**Proteins co-purifying with HA-tagged GABARAP-L2 S87/88A from human HEK293T cells, compared with an HA-only control**

GABARAP-L2 is an ATG8-family autophagy protein that TBK1 phosphorylates on serines 87 and 88. In the S87/88A mutant both serines are replaced by alanine, so the protein cannot be phosphorylated at these sites. HEK293T cells were transfected with HA-tagged S87/88A GABARAP-L2 or an HA-only control plasmid, and anti-HA immunoprecipitates were compared by label-free mass spectrometry.

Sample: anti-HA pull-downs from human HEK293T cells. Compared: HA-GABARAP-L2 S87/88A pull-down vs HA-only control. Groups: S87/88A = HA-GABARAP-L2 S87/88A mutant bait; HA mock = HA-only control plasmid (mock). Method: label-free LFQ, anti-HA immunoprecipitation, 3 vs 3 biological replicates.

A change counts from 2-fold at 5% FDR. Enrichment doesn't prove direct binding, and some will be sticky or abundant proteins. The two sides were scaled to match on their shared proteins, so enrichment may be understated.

Of 516 proteins compared, 63 were enriched.

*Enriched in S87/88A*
- ATG7 (Ubiquitin-like modifier-activating enzyme ATG7) — 280×, 3/3 agree
- IMMT (MICOS complex subunit MIC60) — 15×, 3/3 agree
- HADHA (Trifunctional enzyme subunit alpha, mitochondrial) — 9.4×, 3/3 agree
- RPS27A/UBB/UBC (Ubiquitin-ribosomal protein eS31 fusion protein) — 4.7×, 3/3 agree
- RPL35A (Large ribosomal subunit protein eL33) — 3.2×, 3/3 agree

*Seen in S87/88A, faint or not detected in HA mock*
- NEK9 (Serine/threonine-protein kinase Nek9) — 3/3 replicates
- IPO5 (Importin-5) — 3/3 replicates
- TP53BP1 (TP53-binding protein 1) — 3/3 replicates
- RABGAP1 (Rab GTPase-activating protein 1) — 3/3 replicates
- PCM1 (Pericentriolar material 1 protein) — 3/3 replicates
- CEP131 (Centrosomal protein of 131 kDa) — 3/3 replicates
- NEDD4 (E3 ubiquitin-protein ligase NEDD4) — 3/3 replicates
- MIB1 (E3 ubiquitin-protein ligase MIB1) — 3/3 replicates
- KEAP1 (Kelch-like ECH-associated protein 1) — 3/3 replicates
- NBR1 (Next to BRCA1 gene 1 protein) — 3/3 replicates
- KBTBD6 (Kelch repeat and BTB domain-containing protein 6) — 3/3 replicates
- KIF7 (Kinesin-like protein KIF7) — 3/3 replicates
- TBC1D5 (TBC1 domain family member 5) — 3/3 replicates
- RAB11FIP5 (Rab11 family-interacting protein 5) — 3/3 replicates
- CCPG1 (Cell cycle progression protein 1) — 3/3 replicates
- TBK1 (Serine/threonine-protein kinase TBK1) — 3/3 replicates
- RB1CC1 (RB1-inducible coiled-coil protein 1) — 3/3 replicates
- WDR62 (WD repeat-containing protein 62) — 3/3 replicates
- RABGAP1L (Rab GTPase-activating protein 1-like) — 3/3 replicates
- TTBK2 (Tau-tubulin kinase 2) — 3/3 replicates
- RUFY1 (RUN and FYVE domain-containing protein 1) — 3/3 replicates
- RCN2 (Reticulocalbin-2) — 3/3 replicates
- WDR11 (WD repeat-containing protein 11) — 3/3 replicates
- UFC1 (Ubiquitin-fold modifier-conjugating enzyme 1) — 3/3 replicates
- PRKCI (Protein kinase C iota type) — 3/3 replicates
- BSDC1 (BSD domain-containing protein 1) — 3/3 replicates
- EPG5 (Ectopic P granules protein 5 homolog) — 3/3 replicates
- TBC1D2B (TBC1 domain family member 2B) — 3/3 replicates
- PIBF1 (Progesterone-induced-blocking factor 1) — 3/3 replicates
- PI4K2A (Phosphatidylinositol 4-kinase type 2-alpha) — 3/3 replicates
- ANK2 (Ankyrin-2) — 3/3 replicates
- ULK1 (Serine/threonine-protein kinase ULK1) — 3/3 replicates
- AZI2 (5-azacytidine-induced protein 2) — 3/3 replicates
- BLM (RecQ-like DNA helicase BLM) — 3/3 replicates
- WDFY3 (WD repeat and FYVE domain-containing protein 3) — 3/3 replicates
- GTF3C1 (General transcription factor 3C polypeptide 1) — 3/3 replicates
- TBC1D31 (TBC1 domain family member 31) — 3/3 replicates
- CUL3 (Cullin-3) — 3/3 replicates
- CC2D1B (Coiled-coil and C2 domain-containing protein 1B) — 3/3 replicates
- NAT10 (RNA cytidine acetyltransferase) — 3/3 replicates
- MAP1A (Microtubule-associated protein 1A) — 3/3 replicates
- HERC2 (E3 ubiquitin-protein ligase HERC2) — 3/3 replicates
- FRYL (Protein furry homolog-like) — 3/3 replicates
- CEP164 (Centrosomal protein of 164 kDa) — 3/3 replicates
- ATG13 (Autophagy-related protein 13) — 3/3 replicates
- APEH (Acylamino-acid-releasing enzyme) — 3/3 replicates
- TSR2 (Pre-rRNA-processing protein TSR2 homolog) — 3/3 replicates
- OFD1 (Centriole and centriolar satellite protein OFD1) — 3/3 replicates
- NVL (Nuclear valosin-containing protein-like) — 3/3 replicates
- CCDC61 (Centrosomal protein CCDC61) — 3/3 replicates
- USP28 (Ubiquitin carboxyl-terminal hydrolase 28) — 3/3 replicates
- RFC1 (Replication factor C subunit 1) — 3/3 replicates
- CEP290 (Centrosomal protein of 290 kDa) — 3/3 replicates
- TRIM45 (E3 ubiquitin-protein ligase TRIM45) — 3/3 replicates
- SLC25A13 (Electrogenic aspartate/glutamate antiporter SLC25A13, mitochondrial) — 3/3 replicates
- FNIP1 (Folliculin-interacting protein 1) — 3/3 replicates
- PALM3 (Paralemmin-3) — 3/3 replicates
- SPICE1 (Spindle and centriole-associated protein 1) — 3/3 replicates

ATG7 dominates the enriched set, as expected for the enzyme that activates ATG8-family proteins. Many of the other partners carry LIR motifs or are known GABARAP binders, including NBR1, KEAP1, TBC1D5, TBC1D2B, KBTBD6, NEK9, PCM1 and CEP131. Enrichment of the mitochondrial proteins MIC60 and HADHA may reflect nonspecific background from the overexpressed bait.